== Co-chaperone protein p23 (F2DHV6) in Hordeum vulgare ==

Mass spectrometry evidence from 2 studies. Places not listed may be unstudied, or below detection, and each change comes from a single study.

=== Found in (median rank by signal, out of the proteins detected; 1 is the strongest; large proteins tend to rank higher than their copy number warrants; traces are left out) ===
- shoot  rank 160 of 1800 (1 study)
- root  rank 230 of 1900 (1 study)
- root tip  rank 960 of 3900 (1 study)

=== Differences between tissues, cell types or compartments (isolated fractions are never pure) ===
- shoot vs root, untreated, in Hordeum vulgare: 1.6x higher (n=3)